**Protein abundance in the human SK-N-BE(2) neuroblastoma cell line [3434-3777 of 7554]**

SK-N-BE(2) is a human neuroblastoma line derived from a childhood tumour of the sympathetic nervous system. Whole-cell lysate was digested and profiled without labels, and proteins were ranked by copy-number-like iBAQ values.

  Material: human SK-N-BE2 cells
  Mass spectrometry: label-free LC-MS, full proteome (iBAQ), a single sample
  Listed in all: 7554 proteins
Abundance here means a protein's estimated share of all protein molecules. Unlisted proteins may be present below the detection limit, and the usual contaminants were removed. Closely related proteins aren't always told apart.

rank	symbol	protein name	amount (ppm)
3434	QSOX2	Sulfhydryl oxidase 2	22
3435	RFX1	MHC class II regulatory factor RFX1	22
3436	TIMM22	Mitochondrial import inner membrane translocase subunit Tim22	22
3437	NLE1	Notchless protein homolog 1	22
3438	GPATCH11	G patch domain-containing protein 11	21
3439	VPS52	Vacuolar protein sorting-associated protein 52 homolog	21
3440	LSM14A	Protein LSM14 homolog A	21
3441	COMMD6	COMM domain-containing protein 6	21
3442	NUP98	Nuclear pore complex protein Nup98-Nup96	21
3443	UNG	Uracil-DNA glycosylase	21
3444	SBNO1	Protein strawberry notch homolog 1	21
3445	POLR2A	DNA-directed RNA polymerase II subunit RPB1	21
3446	GTPBP8	GTP-binding protein 8	21
3447	BPGM	Bisphosphoglycerate mutase	21
3448	LZTS1	Leucine zipper putative tumor suppressor 1	21
3449	ARFGEF1	Brefeldin A-inhibited guanine nucleotide-exchange protein 1	21
3450	ROCK1	Rho-associated protein kinase 1	21
3451	MRTFB	Myocardin-related transcription factor B	21
3452	EFNB1	Ephrin-B1	21
3453	TOP2A	DNA topoisomerase 2-alpha	21
3454	ATXN7L3B	Ataxin-7-like protein 3B	21
3455	POLR2C	DNA-directed RNA polymerase II subunit RPB3	21
3456	AFAP1	Actin filament-associated protein 1	21
3457	PBX3	Pre-B-cell leukemia transcription factor 3	21
3458	TRIM3	Tripartite motif-containing protein 3	21
3459	RANBP9	Ran-binding protein 9	21
3460	VAV2	Guanine nucleotide exchange factor VAV2	21
3461	THOC2	THO complex subunit 2	21
3462	SKIC8	Superkiller complex protein 8	21
3463	CCDC59	Thyroid transcription factor 1-associated protein 26	21
3464	RMI2	RecQ-mediated genome instability protein 2	21
3465	NUP54	Nucleoporin p54	21
3466	RTF2	Replication termination factor 2	21
3467	MTERF3	Transcription termination factor 3, mitochondrial	21
3468	SLAIN1	SLAIN motif-containing protein 1	21
3469	NOC3L	Nucleolar complex protein 3 homolog	21
3470	ARID2	AT-rich interactive domain-containing protein 2	21
3471	SPTLC2	Serine palmitoyltransferase 2	21
3472	IGF2R	Cation-independent mannose-6-phosphate receptor	21
3473	COG7	Conserved oligomeric Golgi complex subunit 7	21
3474	NRP2	Neuropilin-2	21
3475	RNF20	E3 ubiquitin-protein ligase BRE1A	21
3476	PLCB4	1-phosphatidylinositol 4,5-bisphosphate phosphodiesterase beta-4	21
3477	MAPK9	Mitogen-activated protein kinase 9	21
3478	NDE1	Nuclear distribution protein nudE homolog 1	21
3479	AFG2B	ATPase family gene 2 protein homolog B	21
3480	ARRDC1	Arrestin domain-containing protein 1	21
3481	MAP4K5	Mitogen-activated protein kinase kinase kinase kinase 5	21
3482	KPTN	KICSTOR complex protein kaptin	21
3483	SARM1	NAD(+) hydrolase SARM1	21
3484	IKBKB	Inhibitor of nuclear factor kappa-B kinase subunit beta	21
3485	BARGIN	Bargin	21
3486	AFDN	Afadin	21
3487	LGMN	Legumain	21
3488	ARHGEF12	Rho guanine nucleotide exchange factor 12	21
3489	SMAD4	Mothers against decapentaplegic homolog 4	21
3490	LEO1	RNA polymerase-associated protein LEO1	21
3491	ATXN3	Ataxin-3	21
3492	DMAP1	DNA methyltransferase 1-associated protein 1	21
3493	WIPI2	WD repeat domain phosphoinositide-interacting protein 2	21
3494	PXN	Paxillin	21
3495	RPTOR	Regulatory-associated protein of mTOR	21
3496	DNAJC12	DnaJ homolog subfamily C member 12	21
3497	SEC24A	Protein transport protein Sec24A	21
3498	RAC2	Ras-related C3 botulinum toxin substrate 2	21
3499	STEEP1	STING ER exit protein	21
3500	CAMLG	Guided entry of tail-anchored proteins factor CAMLG	21
3501	Mgu	Uroporphyrinogen-III synthase	21
3502	SLC38A1	Sodium-coupled neutral amino acid symporter 1	21
3503	MIOS	GATOR2 complex protein MIOS	21
3504	MED22	Mediator of RNA polymerase II transcription subunit 22	21
3505	COA3	Cytochrome c oxidase assembly factor 3 homolog, mitochondrial	21
3506	BRAT1	Integrator complex assembly factor BRAT1	21
3507	MARCHF5	E3 ubiquitin-protein ligase MARCHF5	21
3508	EXOC6	Exocyst complex component 6	21
3509	COX19	Cytochrome c oxidase assembly protein COX19	20
3510	PCIF1	mRNA (2'-O-methyladenosine-N(6)-)-methyltransferase	20
3511	SMARCAD1	SWI/SNF-related matrix-associated actin-dependent regulator of chromatin subfamily A containing DEAD/H box 1	20
3512	STK4	Serine/threonine-protein kinase 4	20
3513	HCK	Tyrosine-protein kinase HCK	20
3514	TERF2	Telomeric repeat-binding factor 2	20
3515	ZMAT2	Zinc finger matrin-type protein 2	20
3516	RAB30	Ras-related protein Rab-30	20
3517	TMPPE	Transmembrane protein with metallophosphoesterase domain	20
3518	ECSIT	Evolutionarily conserved signaling intermediate in Toll pathway, mitochondrial	20
3519	DENND10	DENN domain-containing protein 10	20
3520	AP3M2	AP-3 complex subunit mu-2	20
3521	KIAA1191	Putative monooxygenase p33MONOX	20
3522	ATXN1	Ataxin-1	20
3523	LRWD1	Leucine-rich repeat and WD repeat-containing protein 1	20
3524	STX16	Syntaxin-16	20
3525	CPNE8	Copine-8	20
3526	IFI35	Interferon-induced 35 kDa protein	20
3527	HMGN5	High mobility group nucleosome-binding domain-containing protein 5	20
3528	FAM241B	Protein FAM241B	20
3529	UQCR10	Cytochrome b-c1 complex subunit 9	20
3530	CNOT4	CCR4-NOT transcription complex subunit 4	20
3531	LYSMD1	LysM and putative peptidoglycan-binding domain-containing protein 1	20
3532	SNTB2	Beta-2-syntrophin	20
3533	ALDH5A1	Succinate-semialdehyde dehydrogenase, mitochondrial	20
3534	ROR2	Tyrosine-protein kinase transmembrane receptor ROR2	20
3535	PDPK1/PDPK2P	3-phosphoinositide-dependent protein kinase 1	20
3536	PNKP	Bifunctional polynucleotide phosphatase/kinase	20
3537	POLE4	DNA polymerase epsilon subunit 4	20
3538	OSBPL11	Oxysterol-binding protein-related protein 11	20
3539	ZNF609	Zinc finger protein 609	20
3540	BIN2	Bridging integrator 2	20
3541	CMTR1	Cap-specific mRNA (nucleoside-2'-O-)-methyltransferase 1	20
3542	SRA1	Steroid receptor RNA activator 1	20
3543	NRP1	Neuropilin-1	20
3544	ERC1	ELKS/Rab6-interacting/CAST family member 1	20
3545	POGZ	Pogo transposable element with ZNF domain	20
3546	PPCDC	Phosphopantothenoylcysteine decarboxylase	20
3547	PDXK	Pyridoxal kinase	20
3548	SNX4	Sorting nexin-4	20
3549	NBAS	NBAS subunit of NRZ tethering complex	20
3550	ALDH6A1	Methylmalonate-semialdehyde/malonate-semialdehyde dehydrogenase [acylating], mitochondrial	20
3551	CCDC137	Coiled-coil domain-containing protein 137	20
3552	TBPL1	TATA box-binding protein-like 1	20
3553	PRKCI	Protein kinase C iota type	20
3554	EPB41L3	Band 4.1-like protein 3	20
3555	ARHGEF6	Rho guanine nucleotide exchange factor 6	20
3556	SCO1	Protein SCO1 homolog, mitochondrial	20
3557	HDAC5	Histone deacetylase 5	20
3558	NIFK	MKI67 FHA domain-interacting nucleolar phosphoprotein	20
3559	MSH3	DNA mismatch repair protein Msh3	20
3560	SUMF1	Formylglycine-generating enzyme	20
3561	HTRA2	Serine protease HTRA2, mitochondrial	20
3562	PCM1	Pericentriolar material 1 protein	20
3563	LPGAT1	Acyl-CoA:lysophosphatidylglycerol acyltransferase 1	20
3564	EPM2AIP1	EPM2A-interacting protein 1	20
3565	FNBP1	Formin-binding protein 1	20
3566	RAB12	Ras-related protein Rab-12	20
3567	TBC1D9B	TBC1 domain family member 9B	20
3568	DNAJC6	Auxilin	20
3569	CHD8	Chromodomain-helicase-DNA-binding protein 8	20
3570	AFF4	AF4/FMR2 family member 4	20
3571	SLC30A5	Proton-coupled zinc antiporter SLC30A5	20
3572	DERPC	Decreased expression in renal and prostate cancer protein	20
3573	FMR1	Fragile X messenger ribonucleoprotein 1	20
3574	TMEM41B	Transmembrane protein 41B	20
3575	ELMO1	Engulfment and cell motility protein 1	20
3576	WASHC3	WASH complex subunit 3	20
3577	KIF3A	Kinesin-like protein KIF3A	20
3578	ARL14EP	ARL14 effector protein	20
3579	NCOA7	Nuclear receptor coactivator 7	20
3580	NHERF2	Na(+)/H(+) exchange regulatory cofactor NHE-RF2	20
3581	SKP2	S-phase kinase-associated protein 2	20
3582	GSK3A	Glycogen synthase kinase-3 alpha	20
3583	SPATA22		20
3584	APLP2	Amyloid beta precursor like protein 2	20
3585	DNAJB12	DnaJ homolog subfamily B member 12	19
3586	INTS10	Integrator complex subunit 10	19
3587	PPM1N	Probable protein phosphatase 1N	19
3588	PHF10	PHD finger protein 10	19
3589	KIF5C	Kinesin heavy chain isoform 5C	19
3590	YTHDC2	3'-5' RNA helicase YTHDC2	19
3591	PPP6R1	Serine/threonine-protein phosphatase 6 regulatory subunit 1	19
3592	LMBRD2	G-protein coupled receptor-associated protein LMBRD2	19
3593	SAP130	Histone deacetylase complex subunit SAP130	19
3594	WDR11	WD repeat-containing protein 11	19
3595	DCAF16	DDB1- and CUL4-associated factor 16	19
3596	GSTCD	Glutathione S-transferase C-terminal domain-containing protein	19
3597	KEAP1	Kelch-like ECH-associated protein 1	19
3598	ANAPC5	Anaphase-promoting complex subunit 5	19
3599	CCNB2	G2/mitotic-specific cyclin-B2	19
3600	ORC4	Origin recognition complex subunit 4	19
3601	PBRM1	Protein polybromo-1	19
3602	USP24	Ubiquitin carboxyl-terminal hydrolase 24	19
3603	GOSR1	Golgi SNAP receptor complex member 1	19
3604	STK10	Serine/threonine-protein kinase 10	19
3605	EBF3/EBF2	Transcription factor COE3	19
3606	PIK3C3	Phosphatidylinositol 3-kinase catalytic subunit type 3	19
3607	TSEN2	tRNA-splicing endonuclease subunit Sen2	19
3608	STRBP	Spermatid perinuclear RNA-binding protein	19
3609	BTAF1	TATA-binding protein-associated factor 172	19
3610	WDR26	WD repeat-containing protein 26	19
3611	INPP4A	Inositol polyphosphate-4-phosphatase type I A	19
3612	C1D	Nuclear nucleic acid-binding protein C1D	19
3613	WASHC4	WASH complex subunit 4	19
3614	ELOVL5	Very long chain fatty acid elongase 5	19
3615	MPLKIP	M-phase-specific PLK1-interacting protein	19
3616	SYNGR3	Synaptogyrin-3	19
3617	NFU1	NFU1 iron-sulfur cluster scaffold homolog, mitochondrial	19
3618	NEDD4	E3 ubiquitin-protein ligase NEDD4	19
3619	POMK	Protein O-mannose kinase	19
3620	PPP1R9B	Neurabin-2	19
3621	HMG20B	SWI/SNF-related matrix-associated actin-dependent regulator of chromatin subfamily E member 1-related	19
3622	ABCB6	ATP-binding cassette sub-family B member 6	19
3623	RANGRF	Ran guanine nucleotide release factor	19
3624	KATNA1	Katanin p60 ATPase-containing subunit A1	19
3625	DDX55	ATP-dependent RNA helicase	19
3626	TIMM29	Mitochondrial import inner membrane translocase subunit Tim29	19
3627	MBLAC2	Acyl-coenzyme A thioesterase MBLAC2	19
3628	TMEM192	Transmembrane protein 192	19
3629	HDHD2	Haloacid dehalogenase-like hydrolase domain-containing protein 2	19
3630	MOXD1	DBH-like monooxygenase protein 1	19
3631	LRCH1	Leucine-rich repeat and calponin homology domain-containing protein 1	19
3632	SCAF4	SR-related and CTD-associated factor 4	19
3633	ORC3	Origin recognition complex subunit 3	19
3634	SURF6	Surfeit locus protein 6	19
3635	FDX1	Adrenodoxin, mitochondrial	19
3636	PLAT	Tissue-type plasminogen activator	19
3637	CHUK	Inhibitor of nuclear factor kappa-B kinase subunit alpha	19
3638	BDH1	D-beta-hydroxybutyrate dehydrogenase, mitochondrial	19
3639	ANAPC1	Anaphase-promoting complex subunit 1	19
3640	COMMD2	COMM domain-containing protein 2	19
3641	STXBP3	Syntaxin-binding protein 3	19
3642	CIAO3	Cytosolic iron-sulfur assembly component 3	19
3643	NFIA	Nuclear factor 1 A-type	19
3644	RAB4B	Ras-related protein Rab-4B	19
3645	PHLDB1	Pleckstrin homology-like domain family B member 1	19
3646	STARD10	START domain-containing protein 10	19
3647	ARHGAP45	Rho GTPase-activating protein 45	19
3648	ARIH1	E3 ubiquitin-protein ligase ARIH1	19
3649	SLC6A2	Sodium-dependent noradrenaline transporter	19
3650	BOLA1	BolA-like protein 1	19
3651	SLC25A40	Mitochondrial glutathione transporter SLC25A40	19
3652	METAP1	Methionine aminopeptidase 1	19
3653	METTL5	rRNA N(6)-adenosine-methyltransferase METTL5	19
3654	MED21	Mediator of RNA polymerase II transcription subunit 21	19
3655	POLR1F	DNA-directed RNA polymerase I subunit RPA43	19
3656	PIP4P1	Type 1 phosphatidylinositol 4,5-bisphosphate 4-phosphatase	19
3657	PWP2	Periodic tryptophan protein 2 homolog	19
3658	ATAD1	Outer mitochondrial transmembrane helix translocase	19
3659	KLHL13	Kelch-like protein 13	19
3660	KLHDC4	Kelch domain-containing protein 4	19
3661	NT5DC3	5'-nucleotidase domain-containing protein 3	19
3662	MEAF6	Chromatin modification-related protein MEAF6	19
3663	RDH13	Retinol dehydrogenase 13	18
3664	CHAF1B	Chromatin assembly factor 1 subunit B	18
3665	TRIM65	E3 ubiquitin-protein ligase TRIM65	18
3666	XPNPEP3	Xaa-Pro aminopeptidase 3	18
3667	ORC6	Origin recognition complex subunit 6	18
3668	COG6	Conserved oligomeric Golgi complex subunit 6	18
3669	ARNT	Aryl hydrocarbon receptor nuclear translocator	18
3670	TAF15	TATA-binding protein-associated factor 2N	18
3671	ARF5	ADP-ribosylation factor 5	18
3672	CDC42BPB	Serine/threonine-protein kinase MRCK beta	18
3673	MGST1	Microsomal glutathione S-transferase 1	18
3674	CCM2	Cerebral cavernous malformations 2 protein	18
3675	DTNBP1	Dysbindin	18
3676	RPL7L1	Ribosomal protein uL30-like	18
3677	TBP/TBPL2	TATA-box-binding protein	18
3678	TBC1D10B	TBC1 domain family member 10B	18
3679	CLCN3	H(+)/Cl(-) exchange transporter 3	18
3680	MAP7	Ensconsin	18
3681	ZNF639	Zinc finger protein 639	18
3682	SLC25A20	Mitochondrial carnitine/acylcarnitine carrier protein	18
3683	RIOX1	Ribosomal oxygenase 1	18
3684	TM9SF2	Transmembrane 9 superfamily member 2	18
3685	ITCH	E3 ubiquitin-protein ligase Itchy homolog	18
3686	KANSL2	KAT8 regulatory NSL complex subunit 2	18
3687	NKIRAS1	NF-kappa-B inhibitor-interacting Ras-like protein 1	18
3688	MPRIP	Myosin phosphatase Rho-interacting protein	18
3689	TTI2	TELO2-interacting protein 2	18
3690	RPL26L1	Ribosomal protein uL24-like	18
3691	COMMD5	COMM domain-containing protein 5	18
3692	PICK1	PRKCA-binding protein	18
3693	ACTR5	Actin-related protein 5	18
3694	PTPMT1	Phosphatidylglycerophosphatase and protein-tyrosine phosphatase 1	18
3695	RMDN1	Regulator of microtubule dynamics protein 1	18
3696	ELMO2	Engulfment and cell motility protein 2	18
3697	NIT1	Deaminated glutathione amidase	18
3698	CIB1	Calcium and integrin-binding protein 1	18
3699	DDX54	ATP-dependent RNA helicase DDX54	18
3700	SQLE	Squalene monooxygenase	18
3701	VPS28	Vacuolar protein sorting-associated protein 28 homolog	18
3702	IDH3G	Isocitrate dehydrogenase [NAD] subunit gamma, mitochondrial	18
3703	PTEN	Phosphatidylinositol 3,4,5-trisphosphate 3-phosphatase and dual-specificity protein phosphatase PTEN	18
3704	FADS2	Acyl-CoA 6-desaturase	18
3705	CLIP2	CAP-Gly domain-containing linker protein 2	18
3706	NIP7	60S ribosome subunit biogenesis protein NIP7 homolog	18
3707	PHF21A	PHD finger protein 21A	18
3708	NDUFA5	NADH dehydrogenase [ubiquinone] 1 alpha subcomplex subunit 5	18
3709	MAP2K6	Dual specificity mitogen-activated protein kinase kinase 6	18
3710	LTV1	Protein LTV1 homolog	18
3711	TMEM30A	Cell cycle control protein 50A	18
3712	BOP1	Ribosome biogenesis protein BOP1	18
3713	UBR1	E3 ubiquitin-protein ligase UBR1	18
3714	CARD8	Caspase recruitment domain-containing protein 8	18
3715	LAMTOR4	Ragulator complex protein LAMTOR4	18
3716	SLC35E1	Solute carrier family 35 member E1	18
3717	SDF2	Stromal cell-derived factor 2	18
3718	YTHDF1	YTH domain-containing family protein 1	18
3719	PDZD11	PDZ domain-containing protein 11	18
3720	ELAVL2	ELAV-like protein 2	18
3721	SCYL2	SCY1-like protein 2	18
3722	COMMD10	COMM domain-containing protein 10	18
3723	INTS1	Integrator complex subunit 1	18
3724	FADS1	Acyl-CoA (8-3)-desaturase	18
3725	NCAPD3	Condensin-2 complex subunit D3	18
3726	EMSY	BRCA2-interacting transcriptional repressor EMSY	18
3727	ALKBH5	RNA demethylase ALKBH5	18
3728	ABL2	Tyrosine-protein kinase ABL2	18
3729	ALG1	Chitobiosyldiphosphodolichol beta-mannosyltransferase	18
3730	MTCL2	Microtubule cross-linking factor 2	18
3731	NOP9	Nucleolar protein 9	18
3732	TSEN34	tRNA-splicing endonuclease subunit Sen34	18
3733	EXOSC3	Exosome complex component RRP40	18
3734	ACAD8	Isobutyryl-CoA dehydrogenase, mitochondrial	18
3735	GLRX	Glutaredoxin-1	18
3736	INTS9	Integrator complex subunit 9	18
3737	AKAP1	A-kinase anchor protein 1, mitochondrial	18
3738	EFL1	Elongation factor-like GTPase 1	18
3739	PUM2	Pumilio homolog 2	18
3740	CCDC51	Mitochondrial potassium channel	18
3741	MRFAP1	MORF4 family-associated protein 1	18
3742	SMCHD1	Structural maintenance of chromosomes flexible hinge domain-containing protein 1	17
3743	LPIN1	Phosphatidate phosphatase LPIN1	17
3744	TRIM4	E3 ubiquitin-protein ligase TRIM4	17
3745	DKK1	Dickkopf-related protein 1	17
3746	PDCD11	Protein RRP5 homolog	17
3747	FYN	Tyrosine-protein kinase Fyn	17
3748	PCF11	Pre-mRNA cleavage complex 2 protein Pcf11	17
3749	TDG	G/T mismatch-specific thymine DNA glycosylase	17
3750	BPNT2	Golgi-resident adenosine 3',5'-bisphosphate 3'-phosphatase	17
3751	MLLT1	Protein ENL	17
3752	RAP1GAP2	Rap1 GTPase-activating protein 2	17
3753	EI24	Etoposide-induced protein 2.4 homolog	17
3754	NANP	N-acylneuraminate-9-phosphatase	17
3755	RIOK1	Serine/threonine-protein kinase RIO1	17
3756	ATG4B	Cysteine protease ATG4B	17
3757	IGFBPL1	Insulin-like growth factor-binding protein-like 1	17
3758	SLC30A6	Zinc transporter 6	17
3759	KBTBD2	Kelch repeat and BTB domain-containing protein 2	17
3760	LAS1L	Ribosomal biogenesis protein LAS1L	17
3761	PTPN23	Tyrosine-protein phosphatase non-receptor type 23	17
3762	TPBGL	Trophoblast glycoprotein-like	17
3763	LSG1	Large subunit GTPase 1 homolog	17
3764	CHEK2	Serine/threonine-protein kinase Chk2	17
3765	GOLPH3	Golgi phosphoprotein 3	17
3766	MTIF2	Translation initiation factor IF-2, mitochondrial	17
3767	RBM33	RNA-binding protein 33	17
3768	AKT1	RAC-alpha serine/threonine-protein kinase	17
3769	FYTTD1	UAP56-interacting factor	17
3770	ARFIP1	Arfaptin-1	17
3771	CDK7	Cyclin-dependent kinase 7	17
3772	SPART	Spartin	17
3773	GRPEL2	GrpE protein homolog 2, mitochondrial	17
3774	KHDC4	KH homology domain-containing protein 4	17
3775	ARHGEF7	Rho guanine nucleotide exchange factor 7	17
3776	ZNF687	Zinc finger protein 687	17
3777	ALG3	Dol-P-Man:Man(5)GlcNAc(2)-PP-Dol alpha-1,3-mannosyltransferase	17